## Equus caballus JCHAIN, Joining chain of multimeric IgA and IgM

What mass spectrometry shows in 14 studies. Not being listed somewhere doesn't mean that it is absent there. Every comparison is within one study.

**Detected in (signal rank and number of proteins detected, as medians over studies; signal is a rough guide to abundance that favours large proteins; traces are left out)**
endometrium: #160 of 2000 (1 study)
blood plasma: #39 of 110 (2 studies)
deep digital flexor tendon: #240 of 3900 (1 study)
common digital extensor tendon: #300 of 3800 (1 study)
peritoneal fluid: #49 of 100 (1 study)
superficial digital flexor tendon: #350 of 4600 (1 study)
synovial fluid: #110 of 420 (2 studies, 76 to 140)
uterine fluid: #110 of 360 (1 study)
seminal plasma: #170 of 550 (1 study)
articular cartilage: #500 of 3000 (1 study)
dental pulp: #280 of 880 (1 study)
right atrium: #980 of 3900 (2 studies, 740 to 1200)
left atrium: #890 of 3100 (3 studies, 860 to 1300)
right ventricle: #1400 of 4600 (1 study)
left ventricle: #1200 of 3600 (2 studies, 1100 to 1400)

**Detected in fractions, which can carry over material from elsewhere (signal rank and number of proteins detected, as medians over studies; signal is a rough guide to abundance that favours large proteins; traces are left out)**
blood plasma, depleted of abundant proteins: #120 of 930 (1 study)